Protein content of untreated Pseudomonas aeruginosa PAO1 cells grown in broth culture (1 to 245 of 490)

Pseudomonas aeruginosa PAO1, a Gram-negative opportunistic pathogen, was grown in lysogeny broth at 37 °C with shaking, without any added peptide. These cells served as the untreated reference in a study of an antibacterial fragment of human histone H1.2. Pelleted bacteria were lysed in SDS with lysozyme and sonication, and the cleared lysate was digested and analysed by label-free mass spectrometry.

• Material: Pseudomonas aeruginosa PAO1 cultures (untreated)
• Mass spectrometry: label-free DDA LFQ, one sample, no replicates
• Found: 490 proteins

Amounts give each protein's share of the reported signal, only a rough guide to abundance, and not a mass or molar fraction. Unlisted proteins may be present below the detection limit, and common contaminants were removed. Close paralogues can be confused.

1. PA0456 – Probable cold-shock protein: 6.2%
2. tufA – Elongation factor Tu: 4.9%
3. groEL – Chaperonin GroEL: 2.8%
4. oprG – Outer membrane protein OprG: 2.3%
5. oprF – Outer membrane porin F: 2.2%
6. hupB – DNA-binding protein HU-beta: 1.9%
7. rpsK – Small ribosomal subunit protein uS11: 1.5%
8. PA3529 – Alkyl hydroperoxide reductase C: 1.5%
9. PA2318 – (S)-ureidoglycine aminohydrolase cupin domain-containing protein: 1.3%
10. PA3309 – UspA domain-containing protein: 1.2%
11. arcB – Ornithine carbamoyltransferase, catabolic: 1.1%
12. sucD – Succinate--CoA ligase [ADP-forming] subunit alpha: 1.1%
13. icd – Isocitrate dehydrogenase: 1%
14. arcA – Arginine deiminase: 1%
15. ahpC – Alkyl hydroperoxide reductase C: 1%
16. dnaK – Chaperone protein DnaK: 0.98%
17. rplA – Large ribosomal subunit protein uL1: 0.97%
18. sodB – Superoxide dismutase [Fe]: 0.91%
19. oprH – PhoP/Q and low Mg2+ inducible outer membrane protein H1: 0.91%
20. groES – Co-chaperonin GroES: 0.87%
21. atpA – ATP synthase subunit alpha: 0.85%
22. azu – Azurin: 0.83%
23. sucC – Succinate--CoA ligase [ADP-forming] subunit beta: 0.79%
24. acpP1 – Acyl carrier protein 1: 0.75%
25. fliC – B-type flagellin: 0.74%
26. oprI – Major outer membrane lipoprotein: 0.71%
27. pagL – Lipid A deacylase PagL: 0.7%
28. atpD – ATP synthase subunit beta: 0.68%
29. rpoC – DNA-directed RNA polymerase subunit beta': 0.68%
30. lpdG – Dihydrolipoyl dehydrogenase: 0.67%
31. rplK – Large ribosomal subunit protein uL11: 0.63%
32. rplU – Large ribosomal subunit protein bL21: 0.63%
33. rplE – Large ribosomal subunit protein uL5: 0.61%
34. PA1053 – Glycine zipper 2TM domain-containing protein: 0.59%
35. rpsC – Small ribosomal subunit protein uS3: 0.58%
36. pnp – Polyribonucleotide nucleotidyltransferase: 0.56%
37. fusA – Elongation factor G 1: 0.56%
38. aceE – Pyruvate dehydrogenase E1 component: 0.56%
39. rplY – Large ribosomal subunit protein bL25: 0.54%
40. rplT – Large ribosomal subunit protein bL20: 0.51%
41. rplX – Large ribosomal subunit protein uL24: 0.5%
42. ilvC – Ketol-acid reductoisomerase (NADP(+)): 0.49%
43. mvaT – MvaT: 0.48%
44. trxA – Thioredoxin: 0.48%
45. PA4431 – Ubiquinol-cytochrome c reductase iron-sulfur subunit: 0.46%
46. efp – Elongation factor P: 0.46%
47. rpsA – Small ribosomal subunit protein bS1: 0.46%
48. ccoO2 – Cytochrome c oxidase, cbb3-type, CcoO subunit: 0.46%
49. ssb – Single-stranded DNA-binding protein: 0.44%
50. pal – Peptidoglycan-associated lipoprotein: 0.44%
51. PA5046 – Malic enzyme: 0.41%
52. acnB – Aconitate hydratase B: 0.4%
53. PA3001 – Glyceraldehyde-3-phosphate dehydrogenase: 0.39%
54. PA0459 – Probable ClpA/B protease ATP binding subunit: 0.38%
55. katA – Catalase A: 0.38%
56. rpsG – Small ribosomal subunit protein uS7: 0.37%
57. tsf – Elongation factor Ts: 0.36%
58. rplR – Large ribosomal subunit protein uL18: 0.36%
59. guaB – Inosine-5-monophosphate dehydrogenase: 0.36%
60. davT – 5-aminovalerate aminotransferase DavT: 0.36%
61. PA1830 – SCP2 domain-containing protein: 0.35%
62. PA0423 – UPF0312 protein PA0423: 0.35%
63. cspA – Major cold shock protein CspA: 0.34%
64. rpsS – Small ribosomal subunit protein uS19: 0.34%
65. rpsM – Small ribosomal subunit protein uS13: 0.33%
66. sdhA – Succinate dehydrogenase flavoprotein subunit: 0.33%
67. ahcY – Adenosylhomocysteinase: 0.33%
68. adhA – alcohol dehydrogenase: 0.32%
69. PA5339 – RidA family protein: 0.31%
70. rpsD – Small ribosomal subunit protein uS4: 0.31%
71. ndk – Nucleoside diphosphate kinase: 0.31%
72. ccpA – Cytochrome c551 peroxidase: 0.31%
73. idh – Isocitrate dehydrogenase: 0.3%
74. gltA – Citrate synthase: 0.3%
75. etfB – Electron transfer flavoprotein subunit beta: 0.3%
76. ccoP2 – Cbb3-type cytochrome c oxidase subunit: 0.3%
77. rpoB – DNA-directed RNA polymerase subunit beta: 0.3%
78. rpsB – Small ribosomal subunit protein uS2: 0.3%
79. PA4073 – Probable aldehyde dehydrogenase: 0.29%
80. rplD – Large ribosomal subunit protein uL4: 0.29%
81. rplN – Large ribosomal subunit protein uL14: 0.28%
82. PA5312 – Probable aldehyde dehydrogenase: 0.28%
83. tig – Trigger factor: 0.27%
84. rne – Ribonuclease E: 0.27%
85. sucB – Dihydrolipoyllysine-residue succinyltransferase component of 2-oxoglutarate dehydrogenase complex: 0.26%
86. gdhB – NAD-specific glutamate dehydrogenase: 0.26%
87. PA1342 – L-glutamate/L-aspartate-binding protein: 0.26%
88. ppk2 – GDP-polyphosphate phosphotransferase: 0.26%
89. PA3262 – Peptidyl-prolyl cis-trans isomerase: 0.26%
90. sdhB – Succinate dehydrogenase iron-sulfur subunit: 0.25%
91. rpsH – Small ribosomal subunit protein uS8: 0.25%
92. ppsA – Phosphoenolpyruvate synthase: 0.25%
93. ppiB – Peptidyl-prolyl cis-trans isomerase: 0.25%
94. PA4495 – DUF541 domain-containing protein: 0.25%
95. sucA – oxoglutarate dehydrogenase (succinyl-transferring): 0.25%
96. acnA – Aconitate hydratase A: 0.25%
97. PA2760 – Probable outer membrane protein: 0.25%
98. oprE – Anaerobically-induced outer membrane porin OprE: 0.24%
99. oprD – Porin D: 0.24%
100. htpG – Chaperone protein HtpG: 0.23%
101. PA1159 – Probable cold-shock protein: 0.23%
102. rpoA – DNA-directed RNA polymerase subunit alpha: 0.23%
103. rplF – Large ribosomal subunit protein uL6: 0.23%
104. etfA – Electron transfer flavoprotein subunit alpha: 0.22%
105. oprC – Copper transport outer membrane porin OprC: 0.22%
106. glcB – Malate synthase G: 0.22%
107. gcdH – glutaryl-CoA dehydrogenase (ETF): 0.22%
108. rpmE – Large ribosomal subunit protein bL31: 0.22%
109. rplP – Large ribosomal subunit protein uL16: 0.21%
110. PA1288 – Probable outer membrane protein: 0.21%
111. aotJ – L-arginine-binding protein: 0.21%
112. accC – Biotin carboxylase: 0.21%
113. PA0588 – PrkA AAA domain-containing protein: 0.2%
114. PA1789 – UspA domain-containing protein: 0.2%
115. braC – Leucine-, isoleucine-, valine-, threonine-, and alanine-binding protein: 0.2%
116. rplS – Large ribosomal subunit protein bL19: 0.2%
117. atoB – Acetyl-CoA acetyltransferase: 0.2%
118. purA – Adenylosuccinate synthetase: 0.2%
119. greA – Transcription elongation factor GreA: 0.2%
120. PA2553 – Probable acyl-CoA thiolase: 0.2%
121. fpr – Ferredoxin--NADP reductase: 0.19%
122. PA4022 – Probable aldehyde dehydrogenase: 0.19%
123. ilvE – Branched-chain-amino-acid aminotransferase: 0.19%
124. infB – Translation initiation factor IF-2: 0.19%
125. thrC – Threonine synthase: 0.19%
126. PA2462 – Filamentous haemagglutinin FhaB/tRNA nuclease CdiA-like TPS domain-containing protein: 0.19%
127. aceF – Dihydrolipoyllysine-residue acetyltransferase component of pyruvate dehydrogenase complex: 0.19%
128. nusG – Transcription termination/antitermination protein NusG: 0.19%
129. rpsN – Small ribosomal subunit protein uS14: 0.19%
130. eno – Enolase: 0.18%
131. PA1041 – Probable outer membrane protein: 0.17%
132. hemB – Delta-aminolevulinic acid dehydratase: 0.17%
133. PA1772 – Putative 4-hydroxy-4-methyl-2-oxoglutarate aldolase: 0.17%
134. PA4739 – BON domain-containing protein: 0.17%
135. ribH – 6,7-dimethyl-8-ribityllumazine synthase: 0.17%
136. rpsE – Small ribosomal subunit protein uS5: 0.17%
137. serA – D-3-phosphoglycerate dehydrogenase: 0.16%
138. PA4429 – Probable cytochrome c1: 0.16%
139. dhcB – 3-oxoadipate CoA-transferase: 0.16%
140. speA – Probable short-chain dehydrogenase: 0.16%
141. glnA – Glutamine synthetase: 0.16%
142. rpsI – Small ribosomal subunit protein uS9: 0.16%
143. pckA – Phosphoenolpyruvate carboxykinase (ATP): 0.16%
144. PA1324 – Carboxypeptidase regulatory-like domain-containing protein: 0.16%
145. ccoP1 – Cbb3-type cytochrome c oxidase subunit: 0.16%
146. dnaN – Beta sliding clamp: 0.15%
147. dacC – serine-type D-Ala-D-Ala carboxypeptidase: 0.15%
148. prs – Ribose-phosphate pyrophosphokinase: 0.15%
149. PA2634 – Isocitrate lyase: 0.15%
150. bcp – thioredoxin-dependent peroxiredoxin: 0.15%
151. rplV – Large ribosomal subunit protein uL22: 0.15%
152. aspC – Aspartate aminotransferase: 0.15%
153. rpsQ – Small ribosomal subunit protein uS17: 0.15%
154. ansB – Glutaminase-asparaginase: 0.15%
155. dapD – 2,3,4,5-tetrahydropyridine-2,6-dicarboxylate N-succinyltransferase: 0.15%
156. PA0388 – DUF4426 domain-containing protein: 0.15%
157. davD – Glutarate-semialdehyde dehydrogenase: 0.15%
158. nrdA – Ribonucleoside-diphosphate reductase: 0.15%
159. PA3785 – Copper chaperone PCu(A)C: 0.15%
160. nosZ – Nitrous-oxide reductase: 0.14%
161. rplC – Large ribosomal subunit protein uL3: 0.14%
162. fabA – 3-hydroxydecanoyl-[acyl-carrier-protein] dehydratase: 0.14%
163. PA5178 – Peptidoglycan-binding protein LysM: 0.14%
164. guaA – GMP synthase [glutamine-hydrolyzing]: 0.14%
165. phaF – Polyhydroxyalkanoate synthesis protein PhaF: 0.14%
166. putA – Bifunctional protein PutA: 0.14%
167. liuC – 3-methylglutaconyl-CoA hydratase: 0.14%
168. argS – Arginine--tRNA ligase: 0.14%
169. metK – S-adenosylmethionine synthase: 0.14%
170. PA0506 – Probable acyl-CoA dehydrogenase: 0.14%
171. icmP – Insulin-cleaving metalloproteinase outer membrane protein: 0.13%
172. PA1464 – Probable purine-binding chemotaxis protein: 0.13%
173. rplI – Large ribosomal subunit protein bL9: 0.13%
174. pykA – Pyruvate kinase: 0.13%
175. rpsF – Small ribosomal subunit protein bS6: 0.13%
176. nuoG – NADH-quinone oxidoreductase subunit G: 0.13%
177. pepA – Cytosol aminopeptidase: 0.13%
178. purF – Amidophosphoribosyltransferase: 0.13%
179. nusA – Transcription termination/antitermination protein NusA: 0.13%
180. fabV – Enoyl-[acyl-carrier-protein] reductase [NADH]: 0.12%
181. gatB – Aspartyl/glutamyl-tRNA(Asn/Gln) amidotransferase subunit B: 0.12%
182. PA2119 – Alcohol dehydrogenase (Zn-dependent): 0.12%
183. gatA – Glutamyl-tRNA(Gln) amidotransferase subunit A: 0.12%
184. pctB – Methyl-accepting chemotaxis protein PctB: 0.12%
185. aruC – Succinylornithine transaminase/acetylornithine aminotransferase: 0.12%
186. rpoD – RNA polymerase sigma factor RpoD: 0.12%
187. PA0962 – Probable dna-binding stress protein: 0.12%
188. PA0315 – DUF4399 domain-containing protein: 0.12%
189. pilQ – Fimbrial assembly protein PilQ: 0.12%
190. iscS – Cysteine desulfurase IscS: 0.12%
191. pyrG – CTP synthase: 0.12%
192. hmp – Flavohemoprotein: 0.11%
193. argG – Argininosuccinate synthase: 0.11%
194. ilvI – Acetolactate synthase: 0.11%
195. PA1011 – Outer membrane protein assembly factor BamC: 0.11%
196. PA4639 – Lipoprotein: 0.11%
197. nirS – Nitrite reductase: 0.11%
198. dnaJ – Chaperone protein DnaJ: 0.11%
199. minD – Septum site-determining protein MinD: 0.11%
200. fabG – 3-oxoacyl-[acyl-carrier-protein] reductase FabG: 0.11%
201. lptE – LPS-assembly lipoprotein LptE: 0.11%
202. PA0833 – OmpA-like domain-containing protein: 0.11%
203. arcC – Carbamate kinase: 0.11%
204. PA2317 – Probable oxidoreductase: 0.11%
205. atpC – ATP synthase epsilon chain: 0.1%
206. PA3822 – Sec translocon accessory complex subunit YajC: 0.1%
207. mmsA – Methylmalonate-semialdehyde dehydrogenase [acylating]: 0.1%
208. clpB – Chaperone protein ClpB: 0.099%
209. pgk – Phosphoglycerate kinase: 0.099%
210. aspS – Aspartate--tRNA(Asp/Asn) ligase: 0.098%
211. proS – Proline--tRNA ligase: 0.097%
212. glpD – Glycerol-3-phosphate dehydrogenase: 0.097%
213. tpx – Thiol peroxidase: 0.097%
214. sthA – Soluble pyridine nucleotide transhydrogenase: 0.096%
215. bauC – Malonate-semialdehyde dehydrogenase: 0.096%
216. PA5475 – Acetyltransferase PA5475: 0.096%
217. fba – Fructose-bisphosphate aldolase: 0.095%
218. PA0756 – Probable two-component response regulator: 0.095%
219. PA1833 – Probable oxidoreductase: 0.094%
220. dapA – 4-hydroxy-tetrahydrodipicolinate synthase: 0.094%
221. PA3190 – Probable binding protein component of ABC sugar transporter: 0.094%
222. fabB – 3-oxoacyl-[acyl-carrier-protein] synthase 1: 0.093%
223. ettA – Energy-dependent translational throttle protein EttA: 0.093%
224. PA2575 – Nitroreductase domain-containing protein: 0.093%
225. accA – Acetyl-coenzyme A carboxylase carboxyl transferase subunit alpha: 0.092%
226. bamB – Outer membrane protein assembly factor BamB: 0.092%
227. rplB – Large ribosomal subunit protein uL2: 0.092%
228. ppiD – Periplasmic chaperone PpiD: 0.092%
229. acsA1 – Acetyl-coenzyme A synthetase 1: 0.091%
230. spuD – Putrescine-binding periplasmic protein SpuD: 0.091%
231. hisA – 1-(5-phosphoribosyl)-5-[(5-phosphoribosylamino)methylideneamino] imidazole-4-carboxamide isomerase: 0.09%
232. rplM – Large ribosomal subunit protein uL13: 0.09%
233. lpdV – Dihydrolipoyl dehydrogenase: 0.09%
234. betB – NAD/NADP-dependent betaine aldehyde dehydrogenase: 0.09%
235. glyA3 – Serine hydroxymethyltransferase 3: 0.089%
236. PA2953 – Electron transfer flavoprotein-ubiquinone oxidoreductase: 0.089%
237. tolB – Tol-Pal system protein TolB: 0.088%
238. hcp1 – Protein hcp1: 0.088%
239. purT – Formate-dependent phosphoribosylglycinamide formyltransferase: 0.088%
240. phhC – Aromatic-amino-acid aminotransferase: 0.087%
241. dsbA – Thiol:disulfide interchange protein DsbA: 0.086%
242. mexA – Multidrug resistance protein MexA: 0.086%
243. PA3836 – ABC transporter substrate-binding protein: 0.086%
244. PA4453 – Toluene tolerance protein: 0.086%
245. cycB – Cytochrome c5: 0.086%

The most abundant proteins are typical of a growing bacterium: a cold-shock protein, elongation factor Tu, the GroEL–GroES chaperonin and many ribosomal proteins. Outer membrane proteins OprF, OprG, OprH and OprI also rank high, alongside arginine deiminase (ArcA) and catabolic ornithine carbamoyltransferase (ArcB) of the arginine deiminase pathway, which P. aeruginosa uses for energy when oxygen becomes limiting.